# Mus musculus WD repeat-containing protein 1 (Wdr1) [O88342] (entries 1 to 209 of 627)

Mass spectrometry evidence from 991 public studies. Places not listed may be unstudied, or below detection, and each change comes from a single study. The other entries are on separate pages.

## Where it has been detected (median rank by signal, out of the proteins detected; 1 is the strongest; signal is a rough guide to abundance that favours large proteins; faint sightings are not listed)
• MutuDC cells [rank 42 of 6400 (1 study)]
• alveolar macrophages [rank 50 of 4000 (1 study)]
• nucleus pulposus [rank 56 of 4300 (1 study)]
• cortical astrocytes [rank 56 of 3900 (2 studies, 48 to 63)]
• preosteoclasts [rank 70 of 5600 (1 study)]
• liver endothelial cells [rank 61 of 4100 (1 study)]
• spleen T cells [rank 56 of 3300 (1 study)]
• glomeruli [rank 110 of 9700 (1 study)]
• naive CD8+ T cells [rank 74 of 4700 (2 studies, 59 to 90)]
• lung neutrophils [rank 69 of 4000 (2 studies, 63 to 75)]
• bone marrow neutrophils [rank 69 of 3700 (4 studies, 60 to 240)]
• midbrain [rank 82 of 5100 (1 study)]
• kidney glomerulus [rank 110 of 8800 (1 study)]
• bone marrow-derived dendritic cells [rank 64 of 2900 (2 studies, 51 to 76)]
• bone marrow-derived dendritic cells (Mus musculus with Murine coronavirus) [rank 62 of 2600 (1 study)]
• CD4+ T cells [rank 96 of 6100 (9 studies, middle half 90 to 210)]
• spinal cord macrophages [rank 120 of 8400 (1 study)]
• peripheral nerve [rank 69 of 2900 (1 study)]
• pericytes [rank 92 of 5000 (1 study)]
• liver sinusoidal endothelial cells [rank 110 of 6500 (1 study)]
• blood basophils [rank 81 of 3700 (1 study)]
• spleen [rank 110 of 6100 (13 studies, middle half 81 to 140)]
• spleen B cells [rank 110 of 5900 (2 studies, 71 to 140)]
• cultured microglia [rank 120 of 7000 (1 study)]
• γδT17 cells [rank 110 of 6100 (1 study)]
• splenic CD4+ T cells [rank 59 of 1700 (1 study)]
• B16-F10 cells [rank 120 of 7400 (1 study)]
• tenocytes [rank 120 of 6200 (1 study)]
• bone marrow-derived macrophages [rank 91 of 3600 (13 studies, middle half 82 to 110)]
• induced regulatory T cells [rank 94 of 3800 (1 study)]
• bEnd.3 cells [rank 110 of 5300 (2 studies, 82 to 140)]
• cortico-hippocampal neurons [rank 95 of 3800 (1 study)]
• lineage-negative bone marrow cells [rank 98 of 4000 (1 study)]
• late 1-cell embryo [rank 110 of 5200 (2 studies, 110 to 120)]
• naive CD4+ T cells [rank 93 of 3500 (4 studies, 51 to 140)]
• large intestine [rank 140 of 7300 (1 study)]
• late 2-cell embryo [rank 120 of 5200 (2 studies)]
• iKras PDAC cells [rank 120 of 5100 (1 study)]
• osteoclasts [rank 97 of 3400 (1 study)]
• monocytic MDSCs [rank 72 of 1900 (1 study)]
• thoracic aorta [rank 110 of 4400 (2 studies, 100 to 120)]
• AML cells [rank 130 of 5600 (1 study)]
• bone marrow monocytes [rank 110 of 4100 (1 study)]
• spinal cord neural stem cells [rank 130 of 5400 (1 study)]
• thymus [rank 160 of 7800 (3 studies, 88 to 250)]
• germinal vesicle oocytes [rank 110 of 3800 (2 studies, 90 to 130)]
• bone marrow-derived macrophages (Mus musculus with Mycobacterium avium) [rank 82 of 2100 (1 study)]
• lymph node fibroblastic reticular cells [rank 94 of 2800 (1 study)]
• peritoneal mast cells [rank 130 of 4700 (1 study)]
• T cells [rank 130 of 5100 (4 studies, 49 to 210)]
• cecum [rank 120 of 4200 (1 study)]
• CLU177 cells [rank 120 of 4100 (1 study)]
• lung fibroblasts [rank 160 of 7100 (1 study)]
• calvaria [rank 130 of 4600 (1 study)]
• natural killer cells [rank 130 of 4600 (2 studies, 57 to 200)]
• GT1-7 cells [rank 120 of 3700 (1 study)]
• blood myeloid cells [rank 150 of 6000 (1 study)]
• aorta [rank 100 of 2800 (6 studies, 64 to 150)]
• colon [rank 110 of 3300 (12 studies, middle half 110 to 160)]
• reprogrammed hepatocytes [rank 120 of 3800 (1 study)]
• prefrontal cortex [rank 150 of 5600 (4 studies, 88 to 240)]
• activated B cells [rank 180 of 7800 (2 studies, 120 to 240)]
• small cell lung cancer cells [rank 150 of 5700 (1 study)]
• hippocampal neurons [rank 170 of 7300 (2 studies, 47 to 300)]
• hippocampal graft (Homo sapiens with Mus musculus) [rank 180 of 7600 (1 study)]
• inhibitory forebrain neurons [rank 130 of 3800 (1 study)]
• cultured hippocampal neurons [rank 140 of 4400 (1 study)]
• MII oocytes [rank 130 of 3800 (4 studies, 110 to 320)]
• E0771 cells [rank 160 of 6000 (1 study)]
• cytotoxic T cells [rank 170 of 6600 (5 studies, 91 to 200)]
• middle cerebral artery [rank 71 of 1100 (1 study)]
• sublingual gland [rank 140 of 3900 (1 study)]
• bone marrow inflammatory monocytes [rank 180 of 6700 (1 study)]
• Hoxb8-derived neutrophils [rank 140 of 3900 (1 study)]
• superior mesenteric artery [rank 110 of 2400 (1 study)]
• kidney medullary cells [rank 140 of 4200 (1 study)]
• microglia [rank 170 of 5600 (10 studies, middle half 120 to 220)]
• peritoneal exudate cells [rank 160 of 4700 (1 study)]
• LM3 cells [rank 170 of 5800 (1 study)]
• small mesenteric artery [rank 75 of 1100 (1 study)]
• mIMCD-3 cells [rank 160 of 5100 (2 studies)]
• distal colon [rank 180 of 6000 (1 study)]
• tear fluid [rank 84 of 1300 (2 studies, 41 to 130)]
• NCU10K cells [rank 140 of 3600 (1 study)]
• forearm bone [rank 190 of 6400 (1 study)]
• jejunum [rank 160 of 4500 (4 studies, 130 to 250)]
• B cells [rank 180 of 6000 (3 studies, 57 to 200)]
• podocytes [rank 180 of 5500 (2 studies, 140 to 220)]
• lymph node T cells [rank 200 of 7000 (1 study)]
• embryonic fibroblasts [rank 170 of 4800 (26 studies, middle half 130 to 250)]
• splenic red pulp macrophages [rank 200 of 6400 (1 study)]
• macrophages [rank 190 of 5500 (2 studies, 110 to 260)]
• MPC3 cells [rank 130 of 2500 (1 study)]
• aortic arch [rank 100 of 1700 (3 studies, 96 to 110)]
• suprachiasmatic nucleus [rank 98 of 1500 (1 study)]
• spermatocytes [rank 210 of 7000 (1 study)]
• cardiac outflow tract [rank 200 of 6200 (1 study)]
• Hoxb8-derived macrophages [rank 190 of 5100 (2 studies, 180 to 200)]
• C2C12 cells [rank 200 of 6100 (2 studies, 160 to 250)]
• CT26 cells [rank 120 of 2100 (1 study)]
• cortical thymic epithelial cells [rank 140 of 2900 (1 study)]
• diaphragm [rank 210 of 6100 (1 study)]
• bone marrow pro/pre-B cells [rank 180 of 4200 (1 study)]
• proximal colon [rank 210 of 5900 (1 study)]
• cortical cultures (Mus musculus with Human alphaherpesvirus 1) [rank 180 of 4100 (1 study)]
• pelvis [rank 220 of 6100 (1 study)]
• epididymal white adipose tissue [rank 190 of 4800 (5 studies, 130 to 460)]
• MEF cells [rank 200 of 5100 (1 study)]
• forebrain [rank 190 of 4700 (2 studies, 160 to 220)]
• stomach [rank 250 of 7700 (3 studies, 240 to 270)]
• lung [rank 200 of 5000 (22 studies, middle half 160 to 260)]
• blood progenitor cells [rank 260 of 8300 (1 study)]
• hippocampus [rank 180 of 4100 (49 studies, middle half 120 to 240)]
• cochlea [rank 100 of 1300 (1 study)]
• intestine [rank 220 of 6000 (4 studies, 120 to 650)]
• calvarial osteoblasts [rank 200 of 4800 (1 study)]
• mesangial cells [rank 170 of 3500 (1 study)]
• CD8+ T cells [rank 240 of 6500 (15 studies, middle half 150 to 290)]
• leukemia stem cells [rank 230 of 6100 (2 studies, 100 to 360)]
• Hoxb8-FL cells [rank 150 of 2600 (1 study)]
• intestinal juice [rank 57 of 360 (1 study)]
• brain interstitial fluid [rank 68 of 510 (1 study)]
• skin fibroblasts [rank 220 of 5400 (1 study)]
• submandibular gland [rank 190 of 3900 (1 study)]
• 8-cell embryo [rank 130 of 1900 (4 studies, 120 to 150)]
• alveolar type 2 cells [rank 190 of 3700 (1 study)]
• ML-1 cells [rank 260 of 7000 (1 study)]
• muscle-tendon junction [rank 180 of 3400 (1 study)]
• kidney (Mus musculus with Mouse kidney parvovirus) [rank 140 of 2100 (1 study)]
• cortical cultures [rank 200 of 4200 (1 study)]
• lens [rank 180 of 3100 (2 studies, 110 to 240)]
• colonic mucus [rank 120 of 1500 (1 study)]
• spermatogonia [rank 250 of 5900 (2 studies, 200 to 300)]
• 2-cell embryo [rank 140 of 1800 (2 studies, 130 to 140)]
• ear dermis [rank 140 of 2000 (1 study)]
• morula [rank 160 of 2400 (4 studies, 120 to 240)]
• Ba/F3 cells [rank 230 of 4900 (3 studies, 170 to 260)]
• 4-cell embryo [rank 130 of 1700 (4 studies, 120 to 150)]
• T-cell blasts [rank 210 of 4100 (1 study)]
• hypothalamus [rank 210 of 3900 (9 studies, middle half 150 to 320)]
• peritoneal macrophages [rank 280 of 6800 (1 study)]
• muscle stem cells [rank 260 of 5900 (2 studies, 170 to 350)]
• marginal zone B cells [rank 240 of 4900 (1 study)]
• 1-cell embryo [rank 150 of 2000 (2 studies)]
• immortalized bone marrow-derived macrophages [rank 220 of 4400 (5 studies, 180 to 540)]
• synovial fluid [rank 150 of 2000 (1 study)]
• splenic marginal zone B cells [rank 240 of 4900 (1 study)]
• small intestine [rank 260 of 6000 (2 studies, 170 to 360)]
• medial prefrontal cortex [rank 170 of 2400 (1 study)]
• bone marrow [rank 180 of 2600 (5 studies, 87 to 280)]
• metaphase II oocytes [rank 140 of 1600 (1 study)]
• muscle satellite cells [rank 180 of 2700 (1 study)]
• brain [rank 240 of 4400 (47 studies, middle half 200 to 300)]
• cortical neurons (Mus musculus with West Nile virus) [rank 250 of 4800 (1 study)]
• activated splenocytes [rank 250 of 5000 (1 study)]
• lens fiber cells [rank 170 of 2300 (1 study)]
• NIH-3T3 cells [rank 230 of 4300 (9 studies, middle half 190 to 290)]
• MH22a cells [rank 280 of 6300 (1 study)]
• intestinal organoids [rank 240 of 4600 (3 studies, 230 to 360)]
• thalamus [rank 260 of 5200 (2 studies, 200 to 320)]
• back skin dermis [rank 160 of 1900 (1 study)]
• C2C12 myoblasts [rank 150 of 1700 (1 study)]
• small intestine epithelium [rank 240 of 4200 (2 studies, 220 to 260)]
• paw skin [rank 310 of 6900 (2 studies, 280 to 330)]
• cerebral cortex [rank 250 of 4400 (16 studies, middle half 210 to 290)]
• Th2 cells [rank 310 of 7200 (2 studies, 140 to 490)]
• primary neurons [rank 270 of 5000 (2 studies, 130 to 400)]
• blastocyst [rank 240 of 4200 (5 studies, 170 to 400)]
• cancer-associated fibroblasts [rank 280 of 5500 (1 study)]
• sciatic nerve [rank 280 of 5500 (6 studies, 100 to 440)]
• saliva [rank 200 of 2700 (1 study)]
• ileum [rank 150 of 1600 (3 studies, 110 to 170)]
• lung tumor [rank 270 of 5000 (2 studies, 70 to 470)]
• dorsal root ganglion macrophages [rank 160 of 1900 (1 study)]
• primary myoblasts [rank 280 of 5000 (2 studies, 260 to 290)]
• glomerular endothelial cells [rank 250 of 4000 (1 study)]
• forebrain excitatory neurons [rank 270 of 4700 (1 study)]
• dendritic cells [rank 93 of 560 (1 study)]
• right atrium [rank 290 of 5500 (2 studies, 290 to 300)]
• left atrium [rank 290 of 5300 (2 studies)]
• RAW264.7 cells (Mus musculus with Streptococcus suis) [rank 210 of 2800 (1 study)]
• embryo head [rank 340 of 7400 (1 study)]
• preMegE bone marrow progenitors [rank 260 of 4200 (1 study)]
• TtT/GF cells [rank 180 of 2000 (1 study)]
• fibroblasts [rank 320 of 6400 (2 studies, 160 to 490)]
• ileum (Mus musculus with Schistosoma mansoni) [rank 130 of 1100 (1 study)]
• 3T3-L1 adipocytes [rank 220 of 3000 (1 study)]
• oocytes [rank 180 of 2000 (9 studies, middle half 93 to 250)]
• mixed forebrain culture [rank 240 of 3300 (1 study)]
• rectus femoris muscle [rank 210 of 2700 (1 study)]
• immortalized macrophages [rank 240 of 3400 (2 studies, 200 to 280)]
• lung adenocarcinoma cells [rank 310 of 5500 (1 study)]
• cortex [rank 210 of 2500 (5 studies, 150 to 250)]
• visceral adipose tissue [rank 330 of 6300 (2 studies, 230 to 440)]
• corpus callosum [rank 310 of 5100 (2 studies, 250 to 360)]
• myeloid-derived suppressor cells [rank 79 of 340 (1 study)]
• subcutaneous white adipose tissue [rank 340 of 6100 (3 studies, 240 to 380)]
• IMG microglial cells [rank 380 of 7700 (2 studies, 340 to 410)]
• B16 cells [rank 320 of 5600 (1 study)]
• lung tumor-derived cells [rank 180 of 1800 (1 study)]
• pancreatic islets [rank 330 of 5700 (6 studies, 170 to 770)]
• astrocytes [rank 360 of 6800 (2 studies, 77 to 650)]
• J774A.1 cells [rank 250 of 3200 (2 studies, 73 to 420)]
• circle of Willis [rank 280 of 4000 (1 study)]
• aortic root [rank 220 of 2400 (1 study)]
• gonadal adipose tissue [rank 360 of 6400 (1 study)]
• motor cortex [rank 200 of 2100 (1 study)]
• colon (Mus musculus with Citrobacter rodentium) [rank 310 of 4700 (1 study)]
• muscle [rank 260 of 3500 (3 studies, 230 to 300)]